## TG 16:0_16:0_18:1

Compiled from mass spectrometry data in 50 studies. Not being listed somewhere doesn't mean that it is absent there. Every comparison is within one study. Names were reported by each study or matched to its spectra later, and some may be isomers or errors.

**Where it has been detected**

- liver (Mus musculus): 5 studies
- blood plasma (Mus musculus): 3 studies
- blood plasma (Homo sapiens): 2 studies
- left ventricle (Homo sapiens): 2 studies
- MIA PaCa-2 cells (Homo sapiens): 2 studies
- brain (Mus musculus): 2 studies
- ear skin (Mus musculus): 2 studies
- heart (Mus musculus): 2 studies
- blood serum (Mus musculus): 2 studies
- basal ganglia (Mus musculus): 2 studies
- cerebellum (Mus musculus): 2 studies
- cerebral cortex (Mus musculus): 2 studies
- hippocampus (Mus musculus): 2 studies
- hypothalamus (Mus musculus): 2 studies
- medulla (Mus musculus): 2 studies
- midbrain (Mus musculus): 2 studies
- olfactory bulb (Mus musculus): 2 studies
- pons (Mus musculus): 2 studies
- thalamus (Mus musculus): 2 studies
- lung (Mus musculus): 2 studies
- right ventricle (Ovis aries): 2 studies
- whole organism (Caenorhabditis elegans): 1 study
- 17CM98 cells (Canis lupus familiaris): 1 study
- Abram cells (Canis lupus familiaris): 1 study
- Angus cells (Canis lupus familiaris): 1 study
- Bliley cells (Canis lupus familiaris): 1 study
- C2 cells (Canis lupus familiaris): 1 study
- CML10C2 cells (Canis lupus familiaris): 1 study
- CML6M cells (Canis lupus familiaris): 1 study
- CMT12 cells (Canis lupus familiaris): 1 study
- CMT27 cells (Canis lupus familiaris): 1 study
- CTAC cells (Canis lupus familiaris): 1 study
- Cindy-HSA cells (Canis lupus familiaris): 1 study
- D17 cells (Canis lupus familiaris): 1 study
- DH82 cells (Canis lupus familiaris): 1 study
- Den-HSA cells (Canis lupus familiaris): 1 study
- Gracie cells (Canis lupus familiaris): 1 study
- HMPOS cells (Canis lupus familiaris): 1 study
- Jones cells (Canis lupus familiaris): 1 study
- Kinsey cells (Canis lupus familiaris): 1 study
- McKinley cells (Canis lupus familiaris): 1 study
- Moresco cells (Canis lupus familiaris): 1 study
- Nike cells (Canis lupus familiaris): 1 study
- OS24 cells (Canis lupus familiaris): 1 study
- OSA8 cells (Canis lupus familiaris): 1 study
- PARKS cells (Canis lupus familiaris): 1 study
- SB cells (Canis lupus familiaris): 1 study
- STSA-1 cells (Canis lupus familiaris): 1 study
- Tyler1 cells (Canis lupus familiaris): 1 study
- Tyler2 cells (Canis lupus familiaris): 1 study
- Yamane cells (Canis lupus familiaris): 1 study
- skeletal muscle (Danio rerio): 1 study
- head (Drosophila melanogaster): 1 study
- HEK293 cells (Homo sapiens): 1 study
- dried blood spots (Homo sapiens): 1 study
- blood serum (Homo sapiens): 1 study
- dedifferentiated liposarcoma cells (Homo sapiens): 1 study
- jejunum lumen (Homo sapiens): 1 study
- bone (Homo sapiens): 1 study
- superior frontal grey matter (Homo sapiens): 1 study
- superior frontal white matter (Homo sapiens): 1 study
- superior parietal grey matter (Homo sapiens): 1 study
- superior parietal white matter (Homo sapiens): 1 study
- A375 cells (Homo sapiens): 1 study
- HCT116 spheroids (Homo sapiens): 1 study
- HT-29 spheroids (Homo sapiens): 1 study
- PANC-1 cells (Homo sapiens): 1 study
- blood (Homo sapiens): 1 study
- Hep3B cells (Homo sapiens): 1 study
- adipocyte spheroids (Homo sapiens): 1 study
- C2C12 cells (Mus musculus): 1 study
- adrenal gland (Mus musculus): 1 study
- brown adipose tissue (Mus musculus): 1 study
- eye (Mus musculus): 1 study
- feces (Mus musculus): 1 study
- kidney (Mus musculus): 1 study
- skeletal muscle (Mus musculus): 1 study
- small intestine (Mus musculus): 1 study
- testis (Mus musculus): 1 study
- white adipose tissue (Mus musculus): 1 study
- gastroesophageal junction (Mus musculus): 1 study
- retina (Mus musculus): 1 study
- lung (Mus musculus with Mycobacterium tuberculosis): 1 study
- adipose tissue (Mus musculus): 1 study
- inguinal adipose tissue (Mus musculus): 1 study
- perigonadal adipose tissue (Mus musculus): 1 study
- bone marrow myeloid cells (Mus musculus): 1 study
- liver tumor (Mus musculus): 1 study
- CD8+ T cells (Mus musculus): 1 study
- mPDAC1 cells (Mus musculus): 1 study
- pancreatic cancer cells (Mus musculus): 1 study
- bone marrow-derived macrophages (Mus musculus): 1 study
- perigonadal white adipose tissue (Mus musculus): 1 study
- blood serum (Rattus norvegicus): 1 study
- blood plasma (Rattus norvegicus): 1 study
- gastrocnemius muscle (Rattus norvegicus): 1 study
- heart (Rattus norvegicus): 1 study
- kidney (Rattus norvegicus): 1 study
- lung (Rattus norvegicus): 1 study
- liver (Rattus norvegicus): 1 study
- brown adipose tissue (Rattus norvegicus): 1 study

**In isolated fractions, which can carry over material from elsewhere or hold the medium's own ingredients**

- culture medium (Homo sapiens): 1 study
- endothelial cells, extracellular vesicles (Mus musculus): 1 study
- heart, mitochondria (Mus musculus): 1 study
- culture medium (Mus musculus): 1 study
- skeletal muscle, mitochondria (Mus musculus): 1 study
- blood plasma, lipoprotein fractions (Mus musculus): 1 study

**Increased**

- diabetes vs non-diabetic controls, in serum from older men: 2-fold (n=5)
- high-fat diet vs chow diet, both with plain water, in serum of adult male C57BL/6 mice: 1.7-fold (n=11)
- LPS plus IFNγ vs untreated, in bone marrow-derived macrophages from mice: 12-fold (n=4)
- hepatocyte-conditioned medium vs fresh medium, in culture medium (glucose-free DMEM with 10 mM fructose and 10% dialyzed FBS) conditioned by primary hepatocytes from C57BL/6 mice vs fresh culture medium (glucose-free DMEM with 10 mM fructose and 10% dialyzed FBS) with no cells: 1.7-fold (n=3)
- diabetes vs non-diabetic controls, in dried blood spots from older men: 2.9-fold (n=5)

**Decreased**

- whole-body Gclc knockout vs wild type, both tamoxifen-treated, in serum of adult mice: 12-fold (n=4)
- Spade vs wild type at 10 weeks, in ear skin of mice at 10 weeks of age: 3-fold (n=3)
- 8 weeks of endurance training vs sedentary control, in heart of adult male F344 rats: 1.5-fold (n=5)
- lipid-depleted vs lipid-replete serum, in RPMI, in KrasG12D; Trp53-null mouse pancreatic ductal adenocarcinoma cells (mPDAC1) cultured in RPMI-1640: 1.8-fold (n=3)
- lipid-depleted vs lipid-replete serum, in TIFM, in KrasG12D; Trp53-null mouse pancreatic ductal adenocarcinoma cells (mPDAC1) cultured in TIFM: 2.8-fold (n=3)
- lipid-depleted vs lipid-replete serum, in TIFM + arginine, in KrasG12D; Trp53-null mouse pancreatic ductal adenocarcinoma cells (mPDAC1) cultured in TIFM supplemented with 1.149 mM arginine: 1.8-fold (n=3)